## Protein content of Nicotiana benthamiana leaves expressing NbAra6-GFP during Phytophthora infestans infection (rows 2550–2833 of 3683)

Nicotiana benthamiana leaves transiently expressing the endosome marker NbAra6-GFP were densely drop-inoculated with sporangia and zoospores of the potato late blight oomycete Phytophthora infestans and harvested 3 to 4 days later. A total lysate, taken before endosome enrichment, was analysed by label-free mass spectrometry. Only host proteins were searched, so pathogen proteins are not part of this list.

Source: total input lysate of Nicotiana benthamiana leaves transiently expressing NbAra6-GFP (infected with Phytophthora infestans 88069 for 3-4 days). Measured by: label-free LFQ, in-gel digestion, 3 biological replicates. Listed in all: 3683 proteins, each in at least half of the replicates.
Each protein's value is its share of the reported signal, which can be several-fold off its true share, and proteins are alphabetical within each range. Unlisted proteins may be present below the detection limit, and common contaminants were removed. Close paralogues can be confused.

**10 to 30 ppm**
2-oxoisovalerate dehydrogenase subunit beta 1, mitochondrial-like (XP_016508492.1) (NbD001689.1); probable UDP-arabinopyranose mutase 5 isoform X2 (XP_019259503.1) (NbD002018.1); probable aldo-keto reductase 2 isoform X1 (XP_009602070.1) (NbD002705.1); probable aspartyl aminopeptidase (XP_016482321.1) (NbD005046.1); oxalate--CoA ligase-like (XP_016459768.1) (NbD005389.1); peroxisomal fatty acid beta-oxidation multifunctional protein AIM1-like (XP_016472166.1) (NbD005445.1); membrane steroid-binding protein 2-like (XP_016494909.1) (NbD005585.1); polygalacturonase inhibitor-like (XP_019234293.1) (NbD005673.1); UMP-CMP kinase 3 (XP_016515139.1) (NbD005834.1); 60S ribosomal protein L23a-like (XP_019226632.1) (NbD005938.1); uncharacterized protein LOC107817148 (XP_016498407.1) (NbD005993.1); outer envelope pore protein 21B, chloroplastic-like (XP_016499678.1) (NbD006120.1); glycolipid transfer protein 1 (XP_019248289.1) (NbD007727.1); protein EXPORTIN 1A isoform X1 (XP_019233552.1) (NbD008718.1); solute carrier family 25 member 44-like isoform X1 (XP_016487397.1) (NbD008814.1); clathrin light chain 2-like (XP_019250106.1) (NbD008987.1); uncharacterized protein LOC107785953 (XP_016462865.1) (NbD010412.1); poly(U)-specific endoribonuclease-B-like (XP_019265979.1) (NbD011790.1); uncharacterized protein LOC109236829 (XP_019258607.1) (NbD012429.1); eukaryotic initiation factor 4A-3-like (XP_016455068.1) (NbD012465.1); translocon-associated protein subunit alpha-like (XP_009758320.1) (NbD014319.1); probable prefoldin subunit 5 (XP_019239670.1) (NbD014661.1).
small nuclear ribonucleoprotein-associated protein B-like (XP_009772619.1) (NbD015059.1); uncharacterized protein LOC109225245 isoform X1 (XP_019245394.1) (NbD016971.1); glutamate decarboxylase (XP_016476602.1) (NbD017994.1); DEAD-box ATP-dependent RNA helicase 38 (XP_009801625.1) (NbD018053.1); uncharacterized protein LOC109237084 (XP_019258887.1) (NbD018261.1); uncharacterized protein LOC104240053 (XP_009793143.1) (NbD018436.1); glycerol kinase (XP_019241805.1) (NbD018441.1); prefoldin subunit 6-like (XP_016452587.1) (NbD018515.1); uncharacterized protein LOC109239937 (XP_019262089.1) (NbD019192.1); ornithine carbamoyltransferase, chloroplastic-like (XP_016463954.1) (NbD019454.1); uncharacterized protein At2g39795, mitochondrial-like (XP_016465554.1) (NbD019820.1); protein RETICULATA-RELATED 3, chloroplastic-like (XP_019233630.1) (NbD019918.1); annexin D4-like (XP_019234852.1) (NbD020531.1); vacuolar-sorting receptor 1-like isoform X1 (XP_019257103.1) (NbD020924.1); uncharacterized protein LOC109244473 (XP_019267113.1) (NbD021815.1); cinnamoyl-CoA reductase 1 (XP_019238546.1) (NbD021912.1); Partial, uncharacterized protein LOC109226859 (XP_019247296.1) (NbD022588.1); coatomer subunit epsilon-1-like (XP_016461833.1) (NbD023158.1); lignin-forming anionic peroxidase-like (XP_016470284.1) (NbD024399.1); tropinone reductase-like 3 (XP_019259832.1) (NbD024812.1); mitochondrial pyruvate carrier 4-like (XP_019229928.1) (NbD025000.1); probable uridine nucleosidase 1 (XP_016433952.1) (NbD025327.1).
isoflavone reductase-like protein (XP_016504119.1) (NbD027743.1); uncharacterized protein LOC107800468 isoform X1 (XP_016479123.1) (NbD028319.1); insulin-degrading enzyme-like 1, peroxisomal (XP_019261999.1) (NbD028945.1); homogentisate solanesyltransferase, chloroplastic-like (XP_016499376.1) (NbD029154.1); NAP1-related protein 2-like (XP_016444989.1) (NbD030583.1); GDSL esterase/lipase APG-like (XP_016444095.1) (NbD032055.1); CBS domain-containing protein CBSX1, chloroplastic-like isoform X3 (XP_019232861.1) (NbD032099.1); probable isoaspartyl peptidase/L-asparaginase 2 (XP_019227474.1) (NbD033994.1); mitochondrial import receptor subunit TOM40-1-like, partial (XP_009803299.1) (NbD035191.1); Partial, psbQ-like protein 3, chloroplastic (XP_009797999.1) (NbD035278.1); thioredoxin-like protein CXXS1 (XP_016497677.1) (NbD035640.1); cyclase-associated protein 1-like (XP_019254196.1) (NbD035944.1); uncharacterized protein LOC107778985 (XP_016454800.1) (NbD036435.1); hevamine-A (XP_019240451.1) (NbD037411.1); C-factor-like isoform X1 (XP_016509507.1) (NbD038087.1); stromal cell-derived factor 2-like protein (XP_019243883.1) (NbD038317.1); glutamate dehydrogenase B-like (XP_016454807.1) (NbD038594.1); NAD(P)H-quinone oxidoreductase subunit L, chloroplastic-like (XP_016491319.1) (NbD039787.1); uncharacterized protein LOC107778181 (XP_016453872.1) (NbD041230.1); protein PLANT CADMIUM RESISTANCE 2-like (XP_016485840.1) (NbD041348.1); bifunctional D-cysteine desulfhydrase/1-aminocyclopropane-1-carboxylate deaminase, mitochondrial (XP_009761444.1) (NbD041434.1); mitochondrial import inner membrane translocase subunit TIM23-2-like (XP_016447297.1) (NbD043903.1).
histidine--tRNA ligase, cytoplasmic (XP_019230555.1) (NbD043914.1); peptidyl-prolyl cis-trans isomerase FKBP17-1, chloroplastic-like isoform X1 (XP_016460987.1) (NbD044610.1); glutathione S-transferase DHAR2-like (XP_016452737.1) (NbD045336.1); sucrose synthase (XP_019234387.1) (NbD045582.1); calcineurin B-like protein 3 isoform X1 (XP_019251822.1) (NbD046536.1); nucleosome assembly protein 1 (XP_016500284.1) (NbD047436.1); reticulon-like protein B8 isoform X1 (XP_016432872.1) (NbD048370.1); ER membrane protein complex subunit 2-like (XP_016465383.1) (NbD048731.1); serine carboxypeptidase-like 20 (XP_016494042.1) (NbD049241.1); mitochondrial uncoupling protein 5-like (XP_016492263.1) (NbD049773.1); ER membrane protein complex subunit 4-like (XP_016496988.1) (NbD049803.1); isovaleryl-CoA dehydrogenase, mitochondrial (XP_019229598.1) (NbD050554.1); calcium-binding allergen Ole e 8-like (XP_009595960.1) (NbD050892.1); gamma-interferon-inducible lysosomal thiol reductase-like (XP_019233982.1) (NbD051111.1); actin-7 (XP_019245947.1) (NbD052248.1); uncharacterized protein LOC104230414 (XP_009781515.1) (NbE03053580.1); uncharacterized protein LOC107767592 (XP_016442129.1) (NbE03055193.1); uncharacterized protein LOC109228964 (XP_019249786.1) (NbE03055605.1); serine/threonine-protein phosphatase PP1 isozyme 3 (XP_019224531.1) (NbE03056413.1); pantothenate kinase 2 isoform X1 (XP_016501491.1) (NbE03056582.1); minor allergen Alt a 7-like (XP_009788417.1) (NbE03057485.1); ubiquitin-related modifier 1 homolog 1-like (XP_019260056.1) (NbE03057618.1).
ubiquitin carboxyl-terminal hydrolase 2 (XP_019258086.1) (NbE03059234.1); riboflavin biosynthesis protein PYRD, chloroplastic (XP_019260669.1) (NbE03059990.1); glycine-rich RNA-binding protein 3, mitochondrial-like (XP_016464044.1) (NbE03061453.1); 4-alpha-glucanotransferase DPE2 isoform X1 (XP_018632956.1) (NbE05063086.1); protein transport protein Sec24-like At4g32640 (XP_009767049.1) (NbE05065782.1); DEAD-box ATP-dependent RNA helicase 3, chloroplastic-like (XP_016503263.1) (NbE05066023.1); serine/threonine-protein kinase HT1-like (XP_009802763.1) (NbE05067052.1); soluble starch synthase 3, chloroplastic/amyloplastic-like (XP_016445626.1) (NbE05068297.1); glycine-rich RNA-binding protein RZ1A-like (XP_019262243.1) (NbE05068647.1); topless-related protein 3-like isoform X1 (XP_019252621.1) (NbE05068787.1); uncharacterized protein LOC104248396 (XP_009802951.1) (NbE44069061.1); nicotinate-nucleotide pyrophosphorylase [carboxylating], chloroplastic-like (XP_016508245.1) (NbE44070894.1); cullin-associated NEDD8-dissociated protein 1 (XP_019264514.1) (NbE44071450.1); Partial, adrenodoxin-like protein 2, mitochondrial isoform X2 (XP_016475764.1) (NbE44072785.1); 30S ribosomal protein 2, chloroplastic (XP_019259052.1) (NbE44073769.1).

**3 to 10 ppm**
diaminopimelate epimerase, chloroplastic (XP_019234081.1) (NbD000855.1); probable prolyl 4-hydroxylase 10 (XP_009801759.1) (NbD001018.1); uncharacterized protein LOC107823766 (XP_016505957.1) (NbD001324.1); probable acyl-CoA dehydrogenase IBR3 (XP_019237138.1) (NbD001358.1); serine/threonine-protein phosphatase 2A 65 kDa regulatory subunit A beta isoform-like isoform X1 (XP_009621929.2) (NbD001388.1); glycine-rich RNA-binding protein 2, mitochondrial-like (XP_009776389.1) (NbD002268.1); D-3-phosphoglycerate dehydrogenase 2, chloroplastic-like (XP_016445835.1) (NbD002431.1); UPF0587 protein C1orf123 homolog (XP_016475961.1) (NbD002442.1); mevalonate kinase-like (XP_019228155.1) (NbD003654.1); uncharacterized protein At3g49720-like (XP_009621378.1) (NbD003775.1); isoleucine--tRNA ligase, cytoplasmic (XP_019266698.1) (NbD004040.1); fumarylacetoacetase (XP_009631223.1) (NbD004043.1); actin-interacting protein 1-2-like (XP_019228530.1) (NbD004050.1); histidine biosynthesis bifunctional protein hisIE, chloroplastic-like (XP_016434031.1) (NbD004263.1); universal stress protein A-like protein isoform X1 (XP_016435454.1) (NbD004411.1); uncharacterized protein At5g48480-like (XP_016484563.1) (NbD004922.1); Partial, ATP-dependent (S)-NAD(P)H-hydrate dehydratase (XP_019263797.1) (NbD005361.1); uncharacterized protein LOC109211305 isoform X2 (XP_019230373.1) (NbD005399.1); HMG1/2-like protein (XP_019253120.1) (NbD005848.1); methionine S-methyltransferase-like (XP_016448304.1) (NbD006066.1); cell division control protein 2 homolog A (XP_019226283.1) (NbD006360.1).
tropinone reductase homolog At5g06060-like (XP_019241242.1) (NbD006940.1); ubiquitin receptor RAD23d-like (XP_019254758.1) (NbD007439.1); 50S ribosomal protein L4, chloroplastic (XP_019249727.1) (NbD007942.1); two pore calcium channel protein 1A (XP_016445355.1) (NbD008355.1); reticulon-4-interacting protein 1, mitochondrial (XP_019247019.1) (NbD009081.1); beta-glucosidase 44-like (XP_016492483.1) (NbD009568.1); ferritin-2, chloroplastic (XP_019243215.1) (NbD010041.1); NADH dehydrogenase [ubiquinone] 1 beta subcomplex subunit 7-like (XP_019258521.1) (NbD010112.1); probable quinone oxidoreductase (XP_016513010.1) (NbD010294.1); 40S ribosomal protein S6-like (XP_019254214.1) (NbD010443.1); 14-3-3-like protein F (XP_019245390.1) (NbD011202.1); mitochondrial import inner membrane translocase subunit TIM10-like (XP_016500093.1) (NbD011244.1); secoisolariciresinol dehydrogenase-like (XP_019240339.1) (NbD011522.1); xanthoxin dehydrogenase-like (XP_019228195.1) (NbD011600.1); pheophorbide a oxygenase, chloroplastic (XP_009606921.1) (NbD011683.1); methionine aminopeptidase 1D, chloroplastic/mitochondrial (XP_009799857.1) (NbD011698.1); glutamate-1-semialdehyde 2,1-aminomutase, chloroplastic-like (XP_019224273.1) (NbD011745.1); uncharacterized protein SYNPCC7002_A1590-like (XP_016467792.1) (NbD011767.1); fasciclin-like arabinogalactan protein 1 (XP_016512217.1) (NbD012177.1); hexokinase-2-like (XP_016440775.1) (NbD012210.1); serine protease SPPA, chloroplastic-like isoform X1 (XP_016500580.1) (NbD012914.1).
extradiol ring-cleavage dioxygenase (XP_009765889.1) (NbD012946.1); 40S ribosomal protein S16-like (XP_019254766.1) (NbD013148.1); ER membrane protein complex subunit 10 (XP_009784088.1) (NbD013966.1); uncharacterized protein LOC107793109 (XP_016470880.1) (NbD014190.1); uncharacterized protein At1g32220, chloroplastic-like isoform X1 (XP_016455623.1) (NbD014359.1); protein-L-isoaspartate O-methyltransferase 1-like (XP_016467881.1) (NbD014910.1); thiamine biosynthetic bifunctional enzyme TH1, chloroplastic-like (XP_016499195.1) (NbD015088.1); 14-3-3-like protein B (XP_016511113.1) (NbD015146.1); quinone oxidoreductase PIG3 (XP_019259142.1) (NbD015429.1); uncharacterized methyltransferase At2g41040, chloroplastic (XP_019266725.1) (NbD015740.1); glyoxylate/succinic semialdehyde reductase 2, chloroplastic (XP_019231955.1) (NbD015928.1); aspartic proteinase-like isoform X1 (XP_016464767.1) (NbD016333.1); uncharacterized protein LOC107813147 (XP_016493851.1) (NbD017081.1); uncharacterized protein At5g03900, chloroplastic-like (XP_009782283.1) (NbD018713.1); phospho-2-dehydro-3-deoxyheptonate aldolase 1, chloroplastic-like (XP_016465408.1) (NbD019062.1); UPF0664 stress-induced protein C29B12.11c (XP_019231459.1) (NbD019203.1); 3-hydroxyisobutyryl-CoA hydrolase-like protein 5 (XP_009773948.1) (NbD019292.1); uncharacterized protein LOC109231153 (XP_019252261.1) (NbD019339.1); cysteine--tRNA ligase, chloroplastic/mitochondrial isoform X1 (XP_019252600.1) (NbD020039.1); ATPase GET3-like (XP_019260057.1) (NbD020163.1); 25.3 kDa vesicle transport protein-like (XP_019256020.1) (NbD020260.1).
stearoyl-[acyl-carrier-protein] 9-desaturase, chloroplastic (XP_019265971.1) (NbD020769.1); probable protein phosphatase 2C 59 (XP_019245547.1) (NbD021143.1); ER membrane protein complex subunit 3 (XP_009593985.1) (NbD021389.1); defensin-like protein 1 (XP_009616069.1) (NbD022028.1); uncharacterized protein LOC104239327 (XP_009792237.1) (NbD022301.1); uncharacterized protein LOC109232875 (XP_019254106.1) (NbD022668.1); AP-4 complex subunit sigma (XP_019252559.1) (NbD023517.1); vesicle-associated protein 1-3 isoform X1 (XP_009793078.1) (NbD023648.1); calcium-dependent protein kinase 32-like (XP_009767418.1) (NbD024251.1); tyramine N-feruloyltransferase 4/11 (XP_019254384.1) (NbD024309.1); dynamin-related protein 3B-like (XP_019243165.1) (NbD024921.1); inosine-5-monophosphate dehydrogenase 2-like (XP_019255855.1) (NbD024995.1); nucleolin 1-like isoform X1 (XP_016452191.1) (NbD025024.1); vesicle-associated protein 1-2-like (XP_009770191.1) (NbD025043.1); transmembrane emp24 domain-containing protein p24delta3-like (XP_016501494.1) (NbD025983.1); ran-binding protein 1 homolog c-like (XP_019229108.1) (NbD026163.1); SAL1 phosphatase-like (XP_019245664.1) (NbD026555.1); ABC transporter F family member 4-like (XP_016469911.1) (NbD026610.1); subtilisin-like protease SBT1.4 (XP_019241011.1) (NbD027079.1); splicing factor 3B subunit 6-like protein (XP_019261271.1) (NbD027490.1); chaperone-like protein of POR 1 (AEP68099.1) (NbD027974.1).
heat shock protein 90-5, chloroplastic-like (XP_019256901.1) (NbD028114.1); protein STRICTOSIDINE SYNTHASE-LIKE 10-like (XP_016482366.1) (NbD028659.1); uncharacterized protein LOC109217184 (XP_019236954.1) (NbD028935.1); UV-B-induced protein At3g17800, chloroplastic (XP_019233489.1) (NbD028992.1); uncharacterized protein LOC109241354 (XP_019263637.1) (NbD029671.1); uncharacterized protein LOC104107080 (XP_009614075.1) (NbD029958.1); adenine phosphoribosyltransferase 5 isoform X1 (XP_019252572.1) (NbD030045.1); L-ascorbate oxidase homolog (XP_016481301.1) (NbD030323.1); 14 kDa proline-rich protein DC2.15-like (XP_019234660.1) (NbD030620.1); uncharacterized protein LOC109210159 (XP_019229081.1) (NbD030828.1); DNA damage-inducible protein 1 (XP_019251834.1) (NbD030899.1); selenoprotein O-like (XP_009801731.1) (NbD031355.1); putative BPI/LBP family protein At1g04970 (XP_016494813.1) (NbD031881.1); ATP-dependent zinc metalloprotease FTSH 12, chloroplastic (XP_019247707.1) (NbD032650.1); glutamate--cysteine ligase, chloroplastic (XP_016478566.1) (NbD033254.1); translin (XP_019258311.1) (NbD033372.1); ribonuclease J-like isoform X1 (XP_016475717.1) (NbD034399.1); ERBB-3 BINDING PROTEIN 1-like (XP_019229109.1) (NbD034833.1); eukaryotic translation initiation factor 5A-1 (XP_019248082.1) (NbD034983.1); dihydroorotase, mitochondrial isoform X1 (XP_019252359.1) (NbD035083.1); ras-related protein RABA5a-like (XP_019262641.1) (NbD035502.1).
14-3-3 protein 9-like isoform X1 (XP_019234881.1) (NbD035868.1); uncharacterized protein LOC109239553 (XP_019261677.1) (NbD035904.1); GDSL esterase/lipase At5g45920 (XP_019233918.1) (NbD036219.1); uncharacterized protein LOC107812247 (XP_016492791.1) (NbD036791.1); nascent polypeptide-associated complex subunit alpha-like protein 1 isoform X1 (XP_019251510.1) (NbD037613.1); anthocyanidin reductase ((2S)-flavan-3-ol-forming)-like (XP_019261994.1) (NbD037686.1); phosphomevalonate kinase-like (XP_009765397.1) (NbD038523.1); probable proteasome inhibitor (XP_019260500.1) (NbD038713.1); rac-like GTP-binding protein 5 (XP_019240377.1) (NbD038742.1); uncharacterized protein LOC109233076 (XP_019254377.1) (NbD038783.1); 5-nucleotidase SurE-like isoform X1 (XP_016477698.1) (NbD039099.1); universal stress protein MT2085-like (XP_016476746.1) (NbD039292.1); guanine nucleotide-binding protein subunit beta-like protein (XP_016474111.1) (NbD039690.1); histidine--tRNA ligase, chloroplastic/mitochondrial (XP_019231361.1) (NbD040090.1); apocytochrome b (mitochondrion) (YP_173366.1) (NbD040178.1); protein TIC110, chloroplastic-like isoform X1 (XP_016440355.1) (NbD040192.1); titin (XP_009767626.1) (NbD040607.1); vacuolar-sorting receptor 3-like (XP_019251853.1) (NbD041115.1); peptide chain release factor APG3, chloroplastic-like (XP_016501535.1) (NbD041752.1); auxin-repressed 12.5 kDa protein-like (XP_016470504.1) (NbD042103.1); probable serine/threonine-protein kinase At5g41260 (XP_019232091.1) (NbD042949.1).
chaperonin 60 subunit beta 2, chloroplastic (XP_009790232.1) (NbD043334.1); probable xyloglucan endotransglucosylase/hydrolase protein 7 (XP_016507323.1) (NbD043656.1); protein FLUORESCENT IN BLUE LIGHT, chloroplastic-like isoform X1 (XP_016493395.1) (NbD043768.1); LL-diaminopimelate aminotransferase, chloroplastic-like (XP_016437403.1) (NbD043892.1); PRA1 family protein F2-like (XP_019244059.1) (NbD044144.1); reticulon-like protein B4 (XP_016513127.1) (NbD045262.1); synaptotagmin-4 isoform X1 (XP_009776435.1) (NbD045756.1); stem-specific protein TSJT1 (XP_019223949.1) (NbD046489.1); dehydrogenase/reductase SDR family member 7 isoform X1 (XP_019228894.1) (NbD046570.1); non-symbiotic hemoglobin 1-like (XP_016448353.1) (NbD046587.1); universal stress protein A-like protein (XP_009799461.1) (NbD046804.1); calcium ATPase (ADD91580.1) (NbD046842.1); pathogen-related protein-like isoform X3 (XP_016510947.1) (NbD046886.1); phosphoglycolate phosphatase 1B, chloroplastic-like (XP_009764455.1) (NbD046921.1); Golgi to ER traffic protein 4 homolog (XP_019254463.1) (NbD048066.1); non-specific lipid-transfer protein 2-like (XP_016487161.1) (NbD048429.1); acid phosphatase 1-like (XP_016493273.1) (NbD049751.1); peroxisomal and mitochondrial division factor 2-like (XP_009597027.1) (NbD049880.1); peptidyl-prolyl cis-trans isomerase CYP37, chloroplastic isoform X1 (XP_019257075.1) (NbD049896.1); ATP-dependent Clp protease proteolytic subunit 2, mitochondrial-like (XP_019231041.1) (NbD050190.1); ABC transporter F family member 3-like (XP_016488726.1) (NbD050393.1).
remorin-like (XP_016482414.1) (NbD050423.1); Partial, NADH dehydrogenase subunit K (chloroplast) (YP_398867.2) (NbD050536.1); multiple organellar RNA editing factor 8, chloroplastic/mitochondrial isoform X1 (XP_009620762.1) (NbD051853.1); uncharacterized protein LOC107773151 (XP_016448086.1) (NbD051944.1); ribulose bisphosphate carboxylase/oxygenase activase 1, chloroplastic-like (XP_016471272.1) (NbD052725.1); amidophosphoribosyltransferase, chloroplastic (XP_019232607.1) (NbD053251.1); RNA-binding protein 39 isoform X1 (XP_009608714.1) (NbE03053920.1); tetratricopeptide repeat protein 38 isoform X1 (XP_019238540.1) (NbE03054200.1); stromal processing peptidase, chloroplastic-like (XP_016500156.1) (NbE03055021.1); protein RER1A-like (XP_019247344.1) (NbE03055351.1); glucuronokinase 1-like (XP_009797239.1) (NbE03055781.1); NbE03056474.1; motile sperm domain-containing protein 2-like (XP_016488906.1) (NbE03057362.1); 40S ribosomal protein S4-like (XP_019261033.1) (NbE03058084.1); pyruvate dehydrogenase E1 component subunit beta-1, mitochondrial-like (XP_016496674.1) (NbE03059612.1); probably inactive leucine-rich repeat receptor-like protein kinase At5g48380 (XP_019237946.1) (NbE03059933.1); pyridoxal 5-phosphate synthase-like subunit PDX1.2 (XP_019240125.1) (NbE03060123.1); upstream activation factor subunit spp27-like (XP_019226230.1) (NbE03061215.1); BAG family molecular chaperone regulator 7 (XP_019227976.1) (NbE03061537.1); monoacylglycerol lipase ABHD6 (XP_009793916.1) (NbE03061687.1); light-harvesting complex-like protein 3 isotype 1, chloroplastic (XP_019252478.1) (NbE03061818.1).
uncharacterized protein LOC109208717 (XP_019227410.1) (NbE03062365.1); far upstream element-binding protein 2 isoform X1 (XP_009773851.1) (NbE05064822.1); prefoldin subunit 1 isoform X1 (XP_019262433.1) (NbE05064881.1); GDT1-like protein 2, chloroplastic isoform X1 (XP_009771281.1) (NbE05066080.1); chorismate mutase 2-like (XP_016465879.1) (NbE05066139.1); petal death protein isoform X1 (XP_009785439.1) (NbE05067407.1); putative aminoacylase (BAO98754.1) (NbE05067470.1); pyridoxal biosynthesis protein PDX2 (XP_009765081.1) (NbE05068292.1); eukaryotic translation initiation factor 2 subunit alpha-like (XP_016475076.1) (NbE05068523.1); neurofilament heavy polypeptide isoform X1 (XP_009798937.1) (NbE44071722.1); cell division cycle protein 48 homolog (XP_019243638.1) (NbE44072696.1); coatomer subunit alpha-1-like (XP_019258380.1) (NbE44072991.1); UDP-glucuronic acid decarboxylase 6-like (XP_019245825.1) (NbE44074242.1).